# Ovis aries JEQ12_003845 (Agrin)

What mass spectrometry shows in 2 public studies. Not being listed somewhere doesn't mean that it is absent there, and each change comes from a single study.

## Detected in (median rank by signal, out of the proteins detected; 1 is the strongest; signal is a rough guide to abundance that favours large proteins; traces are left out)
* liver [no. 3200 of 4800 (1 study)]

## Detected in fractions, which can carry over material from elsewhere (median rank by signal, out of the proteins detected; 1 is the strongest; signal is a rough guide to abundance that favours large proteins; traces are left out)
* amniotic epithelial cells, microvesicle-depleted culture medium [no. 210 of 2100 (1 study)]
* amniotic epithelial cells, culture medium [no. 520 of 2400 (1 study)]